NCU02743 Vacuolar protein sorting protein 26, Neurospora crassa [Q7SGA7]

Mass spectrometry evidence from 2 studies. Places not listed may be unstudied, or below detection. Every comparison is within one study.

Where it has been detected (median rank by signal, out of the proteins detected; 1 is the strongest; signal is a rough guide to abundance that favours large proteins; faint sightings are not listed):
  mycelium: rank 1600 of 3600 (1 study)
  conidia: rank 1700 of 3600 (1 study)
  cultured cells: rank 2100 of 3600 (1 study)